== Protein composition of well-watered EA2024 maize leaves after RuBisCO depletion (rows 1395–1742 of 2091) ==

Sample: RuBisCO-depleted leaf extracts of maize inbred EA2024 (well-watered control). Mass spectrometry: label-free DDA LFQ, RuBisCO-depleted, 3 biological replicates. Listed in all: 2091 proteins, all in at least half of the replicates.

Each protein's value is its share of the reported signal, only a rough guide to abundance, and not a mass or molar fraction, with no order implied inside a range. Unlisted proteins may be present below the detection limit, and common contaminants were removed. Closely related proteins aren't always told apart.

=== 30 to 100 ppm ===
Lysine--tRNA ligase (A0A096SFU6); Pectin acetylesterase (A0A1D6E0M6); Acetylglutamate kinase (A0A1D6E3W6); UPF0426 protein chloroplastic (A0A1D6E4W8); Eukaryotic translation initiation factor 4B2 (A0A1D6E8D9); Fe-S cluster assembly factor HCF101 chloroplastic (A0A1D6EFP8); Valine--tRNA ligase mitochondrial 1 (A0A1D6EUL1); Nuclear pore complex protein NUP98A (A0A1D6F2N8); CMV 1a interacting protein 1 (A0A1D6GRK2); EH domain-containing protein 1 (A0A1D6GU11); Clathrin light chain 2 (A0A1D6GXA2); 2-oxoglutarate dehydrogenase E1 component (A0A1D6J5R3); 26S proteasome non-ATPase regulatory subunit 1 homolog (A0A1D6JDW5); Proteasome subunit alpha type (A0A1D6JNT8); 7-hydroxymethyl chlorophyll a reductase chloroplastic (A0A1D6KLS9); PGR5-like protein 1B chloroplastic (A0A1D6LC90); Villin-2 (A0A1D6N139); Chloroplast 30S ribosomal protein S10 (A0A1D6PID0); Aconitate hydratase (A0A1D6PJL0); RNA helicase 2 (A0A1D6QA32).
Dihydroflavonol 4-reductase (A1) [P51108]; Allene oxide cyclase (aoc) [Q6RW09]; Tryptophan--tRNA ligase cytoplasmic (At3g04600) [C0PCX3]; Calcineurin-like metallo-phosphoesterase superfamily protein (B4F856); Pyruvate kinase (B4F9G8); Protein phosphatase (B4F9L2); Ras-related protein ARA-3 (B4FB55); 9,10-9,10 carotenoid cleavage dioxygenase 1 (B4FBA4); 60S ribosomal protein L32-1 (B4FFZ7); Indole-3-glycerol phosphate synthase chloroplastic (B4FLA1); Protein translation factor SUI1 homolog 2 (B4FLV6); Tryptophan--tRNA ligase chloroplastic/mitochondrial (B4FMT8); Proteasome subunit beta (B4FN21); Glucose-6-phosphate isomerase (B4FQC6); 3-hydroxyisobutyryl-CoA hydrolase-like protein 3 mitochondrial (B4FQL1); Proteasome subunit beta (B4FRJ3); Protein-ribulosamine 3-kinase, chloroplastic (B4FVQ9); Glutamate-oxaloacetate transaminase4 (B4FY87); Ferredoxin--NADP reductase, chloroplastic (B4G043); Alpha-1,4 glucan phosphorylase (B5AMJ9).
Grx_C4-glutaredoxin subgroup I (B6T828); Anamorsin homolog (B6TB21); 1-aminocyclopropane-1-carboxylate oxidase (B6TBU1); ATP/GTP binding protein (B6TIQ8); Calnexin homolog1 (B6TNF1); Glycine-rich RNA-binding protein 7 (B6U3A0); Alba DNA/RNA-binding protein (B8A2G7); Actin-2 (C0HHR4); Actin-interacting protein 1-2 (C0P7E7); Alpha/beta-Hydrolases superfamily protein (C0PFG4); Glycine--tRNA ligase mitochondrial 1 (C0PGQ1); Thioredoxin superfamily protein (C4IZH7); Chorismate mutase 1, chloroplastic (CM1) [B4FNK8]; Chorismate mutase 2, cytosolic (CM2) [B4FUP5]; Divinyl chlorophyllide a 8-vinyl-reductase, chloroplastic (DVR) [B6SZW0]; Glutamyl-tRNA(Gln) amidotransferase subunit B, chloroplastic/mitochondrial (GATB) [K7U772]; GIF2 (GIF2) [A5HEH5]; Glutamine synthetase root isozyme 1 (GLN6) [P38559]; Nuclear transport factor 2 (NTF2) family protein with RNA binding (RRM-RBD-RNP motifs) domain (K7TNM4); Translation machinery-associated protein 22 (K7UZ87).
Nuclear speckle RNA-binding protein A (K7V7L8); Glycine-rich protein (LOC100191540) [B4F957]; 60S ribosomal protein L18-3 (LOC100192878) [B6SJ08]; Thioredoxin M1 chloroplastic (LOC100272895) [B4FRH1]; 4-coumarate--CoA ligase-like 5 (LOC100274307) [B4G058]; Seed gene 3 (LOC100274420) [B4G0V9]; 50S ribosomal protein L10 chloroplastic (LOC100274533) [B4G1Q5]; Maternal effect embryo arrest 59 (LOC100276084) [B6T4K8]; Uncharacterized protein (LOC100278647) [B6UBR4]; Chlorophyll a-b binding protein, chloroplastic (LOC100281795) [B6SZ37]; Ran-binding protein 1 homolog a (LOC100282282) [B6T5R1]; Reticulon-like protein (LOC100283096) [B6SS42]; Peroxisomal nicotinamide adenine dinucleotide carrier (LOC100283234) [A0A1D6JX93]; O-methyltransferase family protein (LOC100283243) [C0HEH4]; Putative carboxylesterase 2 (LOC100283424) [K7W544]; Rhodanese-like family protein (LOC100283609) [A0A1D6JZ58]; 3-hydroxyisobutyryl-CoA hydrolase-like protein 5 (LOC100283920) [B6TN48]; Ubiquitin-fold modifier 1 (LOC100285075) [B6SXA8]; Mitochondrial import inner membrane translocase subunit Tim10 (LOC100285900) [B6U5I0]; Subtilisin-like protease SBT1.3 (LOC100286067) [C0P5D8].
Protein phosphatase 2C 57 (LOC100383955) [A0A1D6NMW5]; Allene oxide synthase chloroplastic (LOC103625850) [A0A1D6GGD7]; Peptide-N4-(N-acetyl-beta-glucosaminyl)asparagine amidase A protein (LOC103634961) [K7UZF0]; Heterogeneous nuclear ribonucleoprotein 1 (LOC103639292) [A0A1D6KD20]; Mitochondrial outer membrane protein porin 2 (LOC103639463) [C4IYM7]; Malate dehydrogenase chloroplastic (LOC107305678) [A0A1D6IKH4]; NAD(P)H-quinone oxidoreductase subunit 1, chloroplastic (ndhA) [P25706]; NADH-cytochrome b5 reductase (NFR) [Q9ZPN0]; Costars family protein (Os03g0690000) [B6T1Q3]; Pyruvate decarboxylase (pdc3) [Q8S4W9]; Abscisic acid receptor PYR1 (PYL2) [K7WBY4]; Large ribosomal subunit protein uL29c (RPL29) [Q9SWI6]; Putative solanesyl-diphosphate synthase 3, chloroplastic (SPS3_3) [B4FUE4]; Pyruvate kinase (ZEAMMB73_Zm00001d001831) [C4J2M5]; Cell division protein FtsZ homolog 1 chloroplastic (ZEAMMB73_Zm00001d001939) [B4FT34]; Plasma membrane ATPase (ZEAMMB73_Zm00001d002006) [A0A1D6DVJ7]; PAP fibrillin family protein (ZEAMMB73_Zm00001d002384) [B6TKH9]; Phosphoenolpyruvate carboxylase family protein (ZEAMMB73_Zm00001d003974) [A0A1D6ECS1]; Peroxidase (ZEAMMB73_Zm00001d009138) [A0A1D6FHV4]; Prefoldin 6 (ZEAMMB73_Zm00001d009796) [C4JBF9].
Putative USP family protein (ZEAMMB73_Zm00001d011125) [K7V2N6]; Glycosyltransferase (ZEAMMB73_Zm00001d011649) [B7ZZ56]; SWIb domain-containing protein (ZEAMMB73_Zm00001d013221) [A0A1D6GGL6]; Delta-aminolevulinic acid dehydratase (ZEAMMB73_Zm00001d014715) [A0A1D6GVM6]; Metallopeptidase M24 family protein (ZEAMMB73_Zm00001d016311) [A0A1D6H6P7]; Mitochondrial import inner membrane translocase subunit Tim17/Tim22/Tim23 family protein (ZEAMMB73_Zm00001d016665) [A0A1D6H9K5]; Ribose-phosphate pyrophosphokinase 4 (ZEAMMB73_Zm00001d017833) [B6TXX0]; ER6 protein (ZEAMMB73_Zm00001d018135) [A0A1D6HL18]; Presequence protease 2 chloroplastic/mitochondrial (ZEAMMB73_Zm00001d018145) [A0A1D6HL34]; Thioredoxin-like 3-1 chloroplastic (ZEAMMB73_Zm00001d018238) [A0A1D6HLS2]; Isoleucine--tRNA ligase chloroplastic/mitochondrial (ZEAMMB73_Zm00001d018274) [A0A1D6HM04]; Peroxidase (ZEAMMB73_Zm00001d018618) [B4FRD6]; PGR5-like protein 1B chloroplastic (ZEAMMB73_Zm00001d019454) [A0A1D6HXK1]; Peroxidase (ZEAMMB73_Zm00001d020808) [C0HEE6]; TolB protein-related (ZEAMMB73_Zm00001d022277) [A0A1D6IKV5]; Heat shock 70 kDa protein 6 chloroplastic (ZEAMMB73_Zm00001d023802) [K7UCZ5]; DUF4057 domain-containing protein (ZEAMMB73_Zm00001d025571) [B4G1F8]; Polyadenylate-binding protein (ZEAMMB73_Zm00001d025801) [A0A1D6J9Q7]; Methylthioribose kinase (ZEAMMB73_Zm00001d026573) [A0A1D6JHK7]; DUF3148 family protein (ZEAMMB73_Zm00001d028950) [A0A1D6K125].
Cytochrome c oxidase subunit 6b-1 (ZEAMMB73_Zm00001d029393) [B4FCQ4]; Cytochrome b5 isoform E (ZEAMMB73_Zm00001d032442) [B6UG51]; Putative prefoldin subunit 5 (ZEAMMB73_Zm00001d032649) [A0A1D6KSJ1]; Chloroplast thylakoid membrane (ZEAMMB73_Zm00001d034248) [A0A1D6L6D5]; Deoxyribodipyrimidine photolyase (ZEAMMB73_Zm00001d034338) [A0A1D6L6Q7]; Nucleic acid-binding proteins superfamily (ZEAMMB73_Zm00001d034828) [B4F9P4]; Uncharacterized protein (ZEAMMB73_Zm00001d036255) [A0A1D6LLE3]; Acyl-coenzyme A oxidase 4 peroxisomal (ZEAMMB73_Zm00001d037521) [A0A1D6LYJ3]; HSP40/DnaJ peptide-binding protein (ZEAMMB73_Zm00001d039000) [B4FT54]; Fasciclin-like arabinogalactan protein 7 (ZEAMMB73_Zm00001d039010) [B6SSV3]; MAR-binding filament-like protein 1 (ZEAMMB73_Zm00001d039598) [A0A1D6MJB1]; Protein translocase subunit SECA1 chloroplastic (ZEAMMB73_Zm00001d040686) [A0A1D6MS70]; 50S ribosomal protein L13 chloroplastic (ZEAMMB73_Zm00001d043465) [A0A1D6NC89]; Starch synthase, chloroplastic/amyloplastic (ZEAMMB73_Zm00001d045261) [A0A1D6NUU8]; 3-phosphoshikimate 1-carboxyvinyltransferase (ZEAMMB73_Zm00001d045450) [A0A1D6NVZ6]; Uncharacterized conserved protein (UCP030210) (ZEAMMB73_Zm00001d045911) [A0A1D6NZT5]; GDSL esterase/lipase (ZEAMMB73_Zm00001d046136) [A0A1D6P0Z7]; Target of Myb protein 1 (ZEAMMB73_Zm00001d049100) [A0A1D6PSC7]; Import inner membrane translocase subunit Tim8 (ZEAMMB73_Zm00001d049858) [B6SQH6]; Ornithine carbamoyltransferase chloroplastic (ZEAMMB73_Zm00001d051563) [C4IZ94].
Ubiquitin family protein (ZEAMMB73_Zm00001d052721) [A0A1D6QJ59]; DUF3119 family protein (ZEAMMB73_Zm00001d053342) [A0A1D6QNZ7].

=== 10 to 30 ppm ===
Clathrin interactor EPSIN 1 (A0A1D6E0R1); Putative translation elongation/initiation factor family protein (A0A1D6EEC1); Enoyl-CoA hydratase 2 peroxisomal (A0A1D6EUA2); Protein transport protein SEC31 homolog B (A0A1D6F2Y7); Ubiquitin-conjugating enzyme E2 3 (A0A1D6F9M9); Carbamoyl-phosphate synthase large chain chloroplastic (A0A1D6FXP9); Magnesium-chelatase subunit ChlD chloroplastic (A0A1D6GEW9); Methionine aminopeptidase (A0A1D6GNF0); Putative elongation factor 1-gamma 2 (A0A1D6H6Y2); Glycerophosphodiester phosphodiesterase GDPDL3 (A0A1D6HBU4); High mobility group box protein2 (A0A1D6HFM6); Heat shock 70 kDa protein 17 (A0A1D6HHX7); Enhancer of mRNA-decapping protein 4 (A0A1D6HIV8); Protein TSS (A0A1D6HN35); HOPM interactor 7 (A0A1D6IGB5); Tyrosyl-tRNA synthetase (A0A1D6J0P9); Transportin-1 (A0A1D6JIT4); Uncharacterized protein (A0A1D6JKT7); Os03g0176600-like protein (A0A1D6JQB9); PfkB-like carbohydrate kinase family protein (A0A1D6KIN3); Sorbitol dehydrogenase (A0A1D6KL30); Low molecular weight protein-tyrosine-phosphatase slr0328 (A0A1D6KMR8); Dihydrolipoamide acetyltransferase component of pyruvate dehydrogenase complex (A0A1D6L8F0).
Rubredoxin-like superfamily protein (A0A1D6L8H4); GroES-like zinc-binding alcohol dehydrogenase family protein (A0A1D6LDQ9); Ran-binding protein 1 homolog a (A0A1D6M2N5); Beta-hexosaminidase (A0A1D6M4F9); Octicosapeptide/Phox/Bem1p family protein (A0A1D6MLS4); Pectin acetylesterase (A0A1D6MMW2); ATP-dependent Clp protease proteolytic subunit (A0A1D6MQ74); Plasma membrane ATPase (A0A1D6MV35); Heparanase-like protein 1 (A0A1D6MWM9); UDP-D-apiose/UDP-D-xylose synthase 2 (A0A1D6MXL5); Beta-galactosidase 9 (A0A1D6MYX6); Stearoyl-acyl-carrier-protein desaturase1 (A0A1D6N316); Tetratricopeptide repeat (TPR)-containing protein (A0A1D6NJS8); TUDOR-SN protein 1 (A0A1D6Q2K2); Proteasome subunit alpha type (A0A1D6Q5M2); Protein BTR1 (A0A1D6QAM8); Auxin-binding protein 4 (ABP4/ABP5) [P33488]; NAD(P)-binding Rossmann-fold superfamily protein (B4F867); Peroxidase (B4FBC8); Histone H3 (B4FCH2); Elongation factor Tu (B4FH57); 60S ribosomal protein L17-2 (B4FHE4); Xylose isomerase (B4FHJ2).
NPL4 family protein (B4FHK5); 60S ribosomal protein L37a (B4FHM5); Ferredoxin--NADP reductase, chloroplastic (B4FI05); 2-oxoadipate dioxygenase/decarboxylase (B4FIV1); Succinate dehydrogenase [ubiquinone] iron-sulfur subunit, mitochondrial (B4FJ16); RNA-binding (RRM/RBD/RNP motifs) family protein (B4FMA8); PsbP domain-containing protein 2 chloroplastic (B4FP87); Eukaryotic peptide chain release factor subunit 1-1 (B4FQK5); T-complex protein 1 subunit epsilon (B4FS49); Thiolase1 (B4FSN1); Grx_S17-glutaredoxin subgroup II (B4FSW8); Putative mitochondrial-processing peptidase subunit alpha-2 chloroplastic/mitochondrial (B4FSZ7); Alpha/beta-Hydrolases superfamily protein (B4FTK9); Metal-dependent protein hydrolase (B4FTN5); Arogenate dehydrogenase 1 chloroplastic (B4FY98); Pentatricopeptide (PPR) repeat protein-like (B4FYX5); UDP-N-acetylglucosamine diphosphorylase 2 (B4FZF7); Adenine nucleotide alpha hydrolase-like superfamily protein (B4G087); Calcyclin-binding protein (B4G1K3); DNA-(Apurinic or apyrimidinic site) lyase 2 (B4G206); NHP2-like protein 1 (B6SIP0); Glutamine amidotransferase subunit pdxT (B6SNW4); Eukaryotic translation initiation factor 3 subunit I (B6SSB6).
Coatomer subunit gamma (B6SV32); Adenine nucleotide alpha hydrolase-like superfamily protein (B6T3Q3); Serine/threonine-protein phosphatase (B6T4R7); DUF4057 domain-containing protein (B6T7J1); Peptidyl-prolyl cis-trans isomerase (B6TBT3); Zinc finger C-x8-C-x5-C-x3-H type family protein (B6TSP3); Beta-glucosidase (B6TW65); Nuclear transcription factor Y subunit C-2 (B6UA50); Sm-like protein LSM2 (B6UER1); Bifunctional dTDP-4-dehydrorhamnose 35-epimerase/dTDP-4-dehydrorhamnose reductase (B6UIE1); Ubiquitin-conjugating enzyme E2 variant 1C (C0P3Z8); L-ascorbate peroxidase S chloroplastic/mitochondrial (C0P4K4); Dirigent protein (C0P6L6); RNA-binding (RRM/RBD/RNP motifs) family protein (C0P8S9); Endosomal targeting BRO1-like domain-containing protein (C0PE32); Soluble epoxide hydrolase (C0PGW3); Tubulin beta chain (C0PH85); Oxysterol-binding protein-related protein 3B (C4J5B2); Eukaryotic translation initiation factor 5 (EIF5) [P55876]; Nitrilase-like protein 2 (K7TN80); RNA-binding KH domain-containing protein (K7UEH3); Putative elongation factor 1-gamma 2 (K7UQT7); Fructose-bisphosphate aldolase (K7UY19).
Indole-3-glycerol phosphate lyase (LOC100170238) [B6TI69]; Peroxidase (LOC100191153) [B4F7T9]; 2-dehydro-3-deoxyphosphooctonate aldolase 2 (LOC100191165) [B4F7V1]; Acclimation of photosynthesis to environment (LOC100191267) [B4F874]; NAD(P)-linked oxidoreductase superfamily protein (LOC100191526) [K7TPL8]; N-acetyl-gamma-glutamyl-phosphate reductase (LOC100191877) [B4FAI1]; Glycosyltransferase (LOC100192114) [B4FBE0]; Pathogenesis-related thaumatin superfamily protein (LOC100192561) [Q5GAV4]; Peroxidase (LOC100192603) [B4FUT1]; Delta3,5-delta2,4-dienoyl-CoA isomerase (LOC100192936) [B4FD65]; 40S ribosomal protein S5-2 (LOC100193240) [B4FB66]; Glycine-rich RNA-binding, abscisic acid-inducible protein (LOC100194217) [A0A1D6GKL8]; MAP3K-like protein kinase (LOC100272437) [B4FNL7]; Phosphomannomutase (LOC100272867) [B4FR89]; Chlorophyll a-b binding protein, chloroplastic (LOC100273427) [A0A096RWW7]; 60S ribosomal protein L13 (LOC100273645) [B4FWR7]; Multicopper oxidase LPR2 (LOC100275791) [A0A1D6MMA5]; Alba DNA/RNA-binding protein (LOC100275927) [B6T175]; F1F0-ATPase inhibitor protein (LOC100276151) [B6T5U0]; 2-oxoglutarate (2OG) and Fe(II)-dependent oxygenase superfamily protein (LOC100277067) [B6TNK2]; Uncharacterized protein (LOC100277773) [B6TZS3]; Flavoprotein wrbA (LOC100280914) [B6SPB2]; Metal-dependent phosphohydrolase, HD subdomain (LOC100281834) [B6SZF0].
AIG2-like protein (LOC100282242) [B4FVZ7]; NADPH:quinone oxidoreductase (LOC100282318) [A0A1D6N0U0]; Dirigent protein (LOC100282340) [B6T6D2]; Saposin B domain-containing protein (LOC100282519) [C0PNI3]; Ribosome recycling factor (LOC100282734) [B6TAV8]; Nucleic acid-binding OB-fold-like protein (LOC100283190) [B4FT80]; MFP1 attachment factor 1 (LOC100283333) [A0A1D6JRJ5]; Endochitinase PR4 (LOC100284387) [B6TT00]; Heterogeneous nuclear ribonucleoprotein A3-like protein 2 (LOC100284566) [A0A096QLU9]; 4-methyl-5-thiazole monophosphate biosynthesis protein (LOC100284612) [B6TVM7]; NAD(P)-binding Rossmann-fold superfamily protein (LOC100381586) [C0HH81]; Haloacid dehalogenase-like hydrolase (HAD) superfamily protein (LOC100381841) [K7VXI7]; Alanine amino transferase8 (LOC100501386) [A0A1D6FA18]; Carboxyl-terminal-processing peptidase 2 chloroplastic (LOC103627890) [A0A1D6HP95]; ABC transporter F family member 4 (LOC103632020) [A0A1D6HTM3]; Uncharacterized protein (LOC103633108) [A0A1D6IA78]; 22.0 kDa heat shock protein (LOC103654949) [K7UST5]; NAD(P)H-quinone oxidoreductase subunit K, chloroplastic (ndhK) [P06670]; Riboflavin biosynthesis protein PYRD, chloroplastic (PYRD) [B6TRH4]; ATP synthase subunit epsilon, mitochondrial (Q41898); Large ribosomal subunit protein eL30 (RPL30) [O48558]; 50S ribosomal protein L6 (RPL6_5) [B6UCF0]; Topoisomerase-like protein (ZEAMMB73_Zm00001d003265) [A0A1D6E839].
Tyrosine--tRNA ligase (ZEAMMB73_Zm00001d003430) [A0A1D6E966]; Clathrin heavy chain (ZEAMMB73_Zm00001d005090) [A0A1D6EJ84]; rRNA N-glycosidase (ZEAMMB73_Zm00001d005454) [A0A1D6EN25]; Voltage-dependent anion channel protein1a (ZEAMMB73_Zm00001d005649) [A0A1D6EPA8]; Carboxypeptidase (ZEAMMB73_Zm00001d005973) [A0A1D6ERU3]; Heat shock 70 kDa protein 9 mitochondrial (ZEAMMB73_Zm00001d006036) [C4JBB8]; Chalcone isomerase (ZEAMMB73_Zm00001d006630) [A0A1D6EZ89]; Acetolactate synthase small subunit 1 chloroplastic (ZEAMMB73_Zm00001d007288) [A0A1D6F580]; Pyridoxal reductase chloroplastic (ZEAMMB73_Zm00001d007858) [A0A1D6F9C3]; CSC1-like protein ERD4 (ZEAMMB73_Zm00001d007865) [A0A1D6F9C8]; Gamma-glutamyltranspeptidase 3 (ZEAMMB73_Zm00001d008628) [A0A1D6FEB9]; Alpha/beta-Hydrolases superfamily protein (ZEAMMB73_Zm00001d010204) [B4FV80]; Alpha/beta-Hydrolases superfamily protein (ZEAMMB73_Zm00001d010343) [A0A1D6FQM1]; ERBB-3 BINDING PROTEIN 1 (ZEAMMB73_Zm00001d010500) [A0A1D6FRI4]; NAD(P)H dehydrogenase (Quinone) FQR1 (ZEAMMB73_Zm00001d010698) [K7VH40]; Putative serine peptidase S28 family protein (ZEAMMB73_Zm00001d012667) [K7V4K2]; NAD(P)-binding Rossmann-fold superfamily protein (ZEAMMB73_Zm00001d012982) [A0A1D6GEP2]; 14-dihydroxy-2-naphthoyl-CoA thioesterase 1 (ZEAMMB73_Zm00001d013522) [C0PDS6]; O-Glycosyl hydrolase family 17 protein (ZEAMMB73_Zm00001d013635) [A0A1D6GL68]; GDSL esterase/lipase (ZEAMMB73_Zm00001d014820) [A0A1D6GWL6]; Heme-binding-like protein chloroplastic (ZEAMMB73_Zm00001d016707) [C0PF34]; Beta-fructofuranosidase, cell wall isozyme (ZEAMMB73_Zm00001d016708) [P49174]; Glutathione S-transferase Z1 (ZEAMMB73_Zm00001d016860) [A0A1D6HAW8].
Target of Myb protein 1 (ZEAMMB73_Zm00001d017704) [A0A1D6HGQ8]; Dirigent protein (ZEAMMB73_Zm00001d018629) [A0A1D6HR38]; Phosphoglucosamine mutase family protein (ZEAMMB73_Zm00001d019567) [A0A1D6HYS3]; Eukaryotic initiation factor 4F subunit p150 isoform 1 (ZEAMMB73_Zm00001d020603) [A0A1D6I540]; Aspartate aminotransferase (ZEAMMB73_Zm00001d020696) [A0A1D6I5Q5]; Putative carboxylesterase 2 (ZEAMMB73_Zm00001d020707) [A0A1D6I5R5]; Fasciclin-like arabinogalactan protein 7 (ZEAMMB73_Zm00001d020903) [A0A096SZF8]; Pectin methylesterase inhibitor 1 (ZEAMMB73_Zm00001d024913) [A0A1D6J2Q2]; Gamma-glutamylcyclotransferase (ZEAMMB73_Zm00001d025542) [B4FRR0]; Harpin inducing protein (ZEAMMB73_Zm00001d026662) [B4FTY8]; Methionine--tRNA ligase chloroplastic/mitochondrial (ZEAMMB73_Zm00001d028038) [A0A1D6JRH8]; Enoyl-CoA hydratase 1, peroxisomal (ZEAMMB73_Zm00001d028909) [C0P8K0]; Ubiquinone biosynthesis protein COQ9 mitochondrial (ZEAMMB73_Zm00001d029455) [C0HGL6]; Uncharacterized protein (ZEAMMB73_Zm00001d029495) [A0A1D6K5L0]; Heat shock protein 90-2 (ZEAMMB73_Zm00001d031332) [A0A1D6KID1]; Blue-light receptor phototropin 2 (ZEAMMB73_Zm00001d032353) [A0A1D6KQ74]; Eukaryotic translation initiation factor 4E-2 (ZEAMMB73_Zm00001d032775) [B6T1D2]; Succinate dehydrogenase12 (ZEAMMB73_Zm00001d033554) [B6UHS0]; Dihydroxyacetone kinase (ZEAMMB73_Zm00001d033795) [C0PH33]; Inosine-5-monophosphate dehydrogenase (ZEAMMB73_Zm00001d034023) [A0A1D6L4K3]; Lipid binding protein (ZEAMMB73_Zm00001d034513) [A0A1D6L885]; Transferase (ZEAMMB73_Zm00001d034925) [A0A1D6LCG1]; Protein kinase superfamily protein (ZEAMMB73_Zm00001d037858) [A0A1D6M164].
Heavy metal transport/detoxification superfamily protein (ZEAMMB73_Zm00001d038047) [A0A1D6M2W3]; Carboxypeptidase (ZEAMMB73_Zm00001d039146) [A0A1D6MDV5]; Uncharacterized protein (ZEAMMB73_Zm00001d039391) [A0A1D6MG64]; Coatomer subunit alpha (ZEAMMB73_Zm00001d039411) [A0A1D6MGB6]; Acyl-coenzyme A oxidase 4 peroxisomal (ZEAMMB73_Zm00001d039768) [A0A1D6ML13]; Peroxidase (ZEAMMB73_Zm00001d040399) [B6SIU4]; Prefoldin subunit 3 (ZEAMMB73_Zm00001d041597) [A0A1D6MX78]; Cell division protein FtsY homolog chloroplastic (ZEAMMB73_Zm00001d042044) [A0A1D6N0Q6]; Alpha/beta-Hydrolases superfamily protein (ZEAMMB73_Zm00001d044288) [C0PJN3]; Zea nodulation homolog1 (ZEAMMB73_Zm00001d045302) [A0A1D6NV48]; Histone H1 (ZEAMMB73_Zm00001d045478) [A0A1D6NW49]; Ubiquitin domain-containing protein DSK2b (ZEAMMB73_Zm00001d047373) [C0PFA7]; Alpha-N-acetylglucosaminidase (ZEAMMB73_Zm00001d047455) [K7WDF1]; 60S ribosomal protein L22-2 (ZEAMMB73_Zm00001d047500) [K7VZN8]; Folylpolyglutamate synthase (ZEAMMB73_Zm00001d048514) [K7VM84]; Patatin (ZEAMMB73_Zm00001d048841) [C0HDU5]; Multiple organellar RNA editing factor 1 mitochondrial (ZEAMMB73_Zm00001d049043) [A0A1D6PRX9]; KH domain-containing protein (ZEAMMB73_Zm00001d049706) [A0A1D6PX58]; Isoamylase 1 chloroplastic (ZEAMMB73_Zm00001d050532) [A0A1D6Q251]; Glutathione peroxidase (ZEAMMB73_Zm00001d051392) [B4FRF0]; Xyloglucan endotransglucosylase/hydrolase (ZEAMMB73_Zm00001d052651) [B4G1Z2]; Apoptosis inhibitory protein 5 (API5) (ZEAMMB73_Zm00001d053286) [A0A1D6QNM9].